## VIT_11s0016g03070 (Phosphotransferase), Vitis vinifera

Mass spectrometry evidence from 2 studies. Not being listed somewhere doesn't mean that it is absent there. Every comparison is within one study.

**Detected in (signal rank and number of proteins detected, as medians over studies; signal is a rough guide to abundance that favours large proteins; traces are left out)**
- berry mesocarp: no. 210 of 1400 (1 study)
- berry skin: no. 230 of 1000 (1 study)
- berry skin (Vitis vinifera with Vitis berlandieri with Vitis riparia): no. 270 of 1000 (1 study)
- berry skin (Vitis vinifera with Vitis labrusca): no. 280 of 820 (1 study)

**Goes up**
- post-veraison vs pre-veraison [berry mesocarp of Niagara Rosada grapevine]: 1.6× (n=3)